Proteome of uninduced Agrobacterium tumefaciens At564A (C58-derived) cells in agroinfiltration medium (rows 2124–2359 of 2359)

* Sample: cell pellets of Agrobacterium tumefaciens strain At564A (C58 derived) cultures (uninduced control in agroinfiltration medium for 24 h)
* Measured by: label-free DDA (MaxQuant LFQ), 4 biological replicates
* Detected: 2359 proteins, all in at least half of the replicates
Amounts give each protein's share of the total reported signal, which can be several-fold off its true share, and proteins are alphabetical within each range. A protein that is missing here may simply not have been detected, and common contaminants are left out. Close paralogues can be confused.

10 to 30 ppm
* Atu0078 SH3b domain-containing protein
* Atu0091 MFS permease
* Atu0159 ABC transporter, nucleotide binding/ATPase protein
* Atu0229 DoxX family protein
* Atu0242 Carbon-nitrogen hydrolase
* Atu0352 Gcp-like domain-containing protein
* Atu0373 Methyl-accepting chemotaxis protein
* Atu0437 DUF2290 domain-containing protein
* Atu0472 FAS1 domain-containing protein
* Atu0657 Ribosomal RNA small subunit methyltransferase E
* Atu0677 VOC domain-containing protein
* Atu0694 Inositol monophosphatase family protein
* Atu0718 Pyridoxamine 5'-phosphate oxidase N-terminal domain-containing protein
* Atu0746 Pirin
* Atu0791 Transcriptional regulator, GntR family
* Atu0837 Transcriptional regulator, MarR family
* Atu0854 Uncharacterized protein
* Atu0874 Acetyltransferase
* Atu0950 Alpha/beta-hydrolase family protein
* Atu1009 DUF2147 domain-containing protein
* Atu1043 HD/PDEase domain-containing protein
* Atu1253 (S)-ureidoglycine aminohydrolase cupin domain-containing protein
* Atu1301 Nudix hydrolase domain-containing protein
* Atu1314 Transcriptional regulator, TetR family
* Atu1370 GNAT family N-acetyltransferase
* Atu1481 Uncharacterized protein
* Atu1494 Metal dependent hydrolase
* Atu1550 Peptide deformylase-like
* Atu1624 Transcriptional regulator, TetR family
* Atu1646 ABC transporter, nucleotide binding/ATPase protein
* Atu1654 Nitroreductase
* Atu1905 Short chain dehydrogenase
* Atu1990 Bacteriophytochrome protein
* Atu2290 Probable acetyltransferase
* Atu2299 DUF2026 domain-containing protein
* Atu2343 Acetyltransferase
* Atu2589 ABC transporter, membrane spanning protein (Oligopeptide)
* Atu3010 Activator of Hsp90 ATPase homologue 1/2-like C-terminal domain-containing protein
* Atu3018 Ester cyclase
* Atu3063 ABC transporter, nucleotide binding/ATPase protein
* Atu3090 Polymerase epsilon subunit
* Atu3122 Cold shock protein
* Atu3232 Hydroxypyruvate reductase
* Atu3593 Corrinoid adenosyltransferase
* Atu3613 Methyltransferase type 11 domain-containing protein
* Atu3615 DUF985 domain-containing protein
* Atu3620 Phytase-like domain-containing protein
* Atu3654 Uncharacterized protein
* Atu3728 General stress protein FMN-binding split barrel domain-containing protein
* Atu3957 ABC transporter, substrate binding protein (Glycine-betaine)
* Atu3962 Calcium-binding protein, regucalcin
* Atu4403 ABC transporter, nucleotide binding/ATPase protein (Anion)
* Atu4503 Creatinine amidohydrolase
* Atu4831 Uncharacterized protein
* Atu4878 SnoaL-like domain-containing protein
* Atu5206 Transcriptional regulator, LysR family
* Atu5276 Dehydrogenase
* Atu5359 UPF0339 protein Atu5359
* Atu5393 Transcriptional regulator, LacI family
* Atu5404 Transcriptional regulator
* Atu5496 Transcriptional regulator, TetR family
* Atu8116 Uncharacterized protein
* Atu8189 Uncharacterized protein
* c1 Bacteriophage repressor protein C1
* ccmG Thiol:disulfide interchange protein
* cheR Chemotaxis protein methyltransferase
* coaE Dephospho-CoA kinase
* crtB Phytoene synthase
* emrA Multidrug resistance efflux pump
* exoT Succinoglycan biosynthesis transport protein
* exoU Succinoglycan biosynthesis glycosyltransferase
* flgD Hook formation protein
* fliL Flagellar protein FliL
* glnK Nitrogen regulatory protein PII
* ligT RNA 2,3-cyclic phosphodiesterase
* mas1 Mannopine synthase
* mexE HlyD family secretion protein
* moeA Molybdopterin biosynthesis protein
* norD Nitric oxide reductase NorD protein
* nudF ADP-Ribose Pyrophosphatase
* oxyR Transcriptional regulator, LysR family
* panD Aspartate 1-decarboxylase
* phbC Poly-beta-hydroxybutyrate synthase
* phnN Ribose 1,5-bisphosphate phosphokinase PhnN
* priA Primosomal protein N
* prmC Release factor glutamine methyltransferase
* recF DNA replication and repair protein RecF
* rnpA Ribonuclease P protein component
* sdhC Succinate dehydrogenase cytochrome B-556 subunit
* trmL tRNA (cytidine(34)-2-O)-methyltransferase
* uxuA2 Mannonate dehydratase 2
* xynA Beta-xylanase
* znuA ABC transporter, substrate binding protein (Zinc)

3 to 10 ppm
* acaB Acetyl CoA synthase
* aceA Isocitrate lyase
* aglF ABC transporter, membrane spanning protein
* amaB N-carbamoyl-beta-alanine amidohydrolase
* atpI ATP synthase protein I
* Atu0032 HPr kinase/phosphorylase C-terminal domain-containing protein
* Atu0210 HTH marR-type domain-containing protein
* Atu0250 Hemoglobin
* Atu0419 Two component sensor kinase
* Atu0458 Uncharacterized protein
* Atu0489 Methyltransferase
* Atu0673 Class I SAM-dependent methyltransferase
* Atu0674 Type II toxin-antitoxin system RelE/ParE family toxin
* Atu0701 GGDEF family protein
* Atu0929 Amide hydrolase
* Atu0947 Transcriptional regulator, AsnC family
* Atu1052 Hydrolase
* Atu1214 DNA-binding protein
* Atu1233 Uncharacterized protein
* Atu1407 Gluconate dehydrogenase
* Atu1457 Oxidoreductase
* Atu1461 Endonuclease/exonuclease/phosphatase domain-containing protein
* Atu1511 Type II toxin-antitoxin system ParD family antitoxin
* Atu1522 Transcriptional regulator, LacI family
* Atu1784 DUF502 domain-containing protein
* Atu1813 Rrf2 family transcriptional regulator
* Atu1893 TIGR02281 family clan AA aspartic protease
* Atu2003 YdhG-like domain-containing protein
* Atu2041 Acetyltransferase
* Atu2058 Glycosyl transferase family 25 domain-containing protein
* Atu2068 Branched-chain amino acid ABC transporter permease
* Atu2090 ABC transporter, membrane spanning protein (Sugar)
* Atu2143 ABC transporter, membrane spanning protein (Amino acid)
* Atu2314 Cytochrome c domain-containing protein
* Atu2369 GNAT family N-acetyltransferase
* Atu2509 Sugar kinase
* Atu2585 Mannosyltransferase
* Atu2659 MFS permease
* Atu2727 Transcriptional regulator, LuxR family
* Atu3067 Putative glutamine amidotransferase domain-containing protein
* Atu3140 Probable 5-dehydro-4-deoxyglucarate dehydratase
* Atu3146 Proline dipeptidase
* Atu3147 Oxidoreductase
* Atu3266 Deacetylase Atu3266
* Atu3287 Thiamine biosynthesis associated protein
* Atu3361 MmgE/PrpD family protein
* Atu3365 Uncharacterized protein
* Atu3406 N-acetyltransferase domain-containing protein
* Atu3484 Xylose isomerase-like TIM barrel domain-containing protein
* Atu3486 Transcriptional regulator, DeoR family
* Atu3539 HNH nuclease domain-containing protein
* Atu3608 DUF218 domain-containing protein
* Atu3640 Novel toxin 15 domain-containing protein
* Atu3641 DUF2169 domain-containing protein
* Atu3670 Siderophore biosynthesis protein
* Atu3731 5-formyltetrahydrofolate cyclo-ligase
* Atu3757 Uncharacterized protein
* Atu3798 Transcriptional regulator, TetR family
* Atu3817 Dehydratase
* Atu3826 Acyl-CoA hydrolase
* Atu4029 Gluconolactonase
* Atu4093 Uncharacterized protein
* Atu4190 Calcium-binding protein, regucalcin
* Atu4264 Transcriptional regulator, LysR family
* Atu4384 DUF2249 domain-containing protein
* Atu4419 Transcriptional regulator, LysR family
* Atu4439 ABC transporter, membrane spanning protein (Oligopeptide)
* Atu4477 Transcriptional regulator, TetR family
* Atu4493 CYTH domain-containing protein
* Atu4587 Outer membrane protein beta-barrel domain-containing protein
* Atu4594 Uncharacterized protein
* Atu4668 ABC transporter, membrane spanning protein
* Atu4724 UPF0337 protein Atu4724
* Atu4865 Oxidoreductase
* Atu5031 Uncharacterized protein
* Atu5066 AB hydrolase-1 domain-containing protein
* Atu5112 HipA-like C-terminal domain-containing protein
* Atu5306 Citrate synthase
* Atu5389 Non-heme haloperoxidase
* Atu5447 Zinc-binding oxidoreductase
* Atu5477 Peptidase
* Atu8115 DUF2628 domain-containing protein
* Atu8156 AzlC family protein
* avhB11 Type IV secretion protein AvhB11
* bigR Biofilm growth-associated repressor
* ccmA Cytochrome c biogenesis ATP-binding export protein CcmA
* celE Cellulose synthesis protein
* citE Citrate lyase, beta subunit
* cobK Precorrin-6x reductase
* dctD Two component response regulator for C4-dicarboxylate transport
* exsH Endo-1,3-1,4-beta-glycanase
* fad Enoyl-CoA hydratase
* frcR Transcriptional regulator, ROK family
* ftsW Cell division protein
* kdpE Two component response regulator
* kup1 Probable potassium transport system protein Kup 1
* ldhA D-lactate dehydrogenase
* mclA Methyl-accepting chemotaxis protein
* melA Alpha-galactosidase
* metAA Homoserine O-acetyltransferase
* mobA Molybdenum cofactor guanylyltransferase
* nadC Nicotinate-mononucleotide pyrophosphorylase
* nasT Two component response regulator
* nodW Two component response regulator
* pabB Para-aminobenzoate synthase component I
* pleD Two component response regulator
* rctA Transcriptional regulator protein
* rlmH Ribosomal RNA large subunit methyltransferase H
* rluA Ribosomal large subunit pseudouridine synthase A
* rutD Putative carbamate hydrolase RutD
* rutF FMN reductase (NADH) RutF
* sfsA Sugar fermentation stimulation protein homolog
* smoI Sulfoquinovosidase
* tonB TonB protein
* ubiA 4-hydroxybenzoate octaprenyltransferase
* ugpA sn-glycerol-3-phosphate transport system permease protein UgpA

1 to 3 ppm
* attZ Transcriptional regulator
* Atu0080 Permease
* Atu0707 Transcriptional regulator, LuxR family
* Atu1060 Two component response regulator
* Atu1227 DedA family protein
* Atu1311 Acetyltransferase
* Atu1335 Transcriptional regulator, ArsR family
* Atu1917 Beta-lactamase-related domain-containing protein
* Atu1983 Anti-sigma K factor RskA C-terminal domain-containing protein
* Atu3504 ABC transporter, substrate binding protein (Sulfate)
* Atu3655 Antioxidant enzyme
* Atu3849 Resolvase
* Atu4099 NrtR DNA-binding winged helix domain-containing protein
* Atu4122 Transcriptional regulator, LysR family
* Atu4397 Protease
* Atu5197 Transcriptional regulator, LysR family
* exsE ABC transporter, nucleotide binding/ATPase protein
* flhA Flagellar biosynthesis protein FlhA
* glcD Glycolate oxidase subunit
* proW ABC transporter, membrane spanning protein (Proline/glycine betaine)
* rctB Transcriptional regulator protein
* smoF Sulfoquinovosyl glycerol-binding protein SmoF
* ugpE sn-glycerol-3-phosphate transport system permease protein UgpE
* ureD Urease accessory protein UreD
* ureF Urease accessory protein UreF
* znuC Zinc import ATP-binding protein ZnuC

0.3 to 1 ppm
* Atu3684 Siderophore biosynthesis protein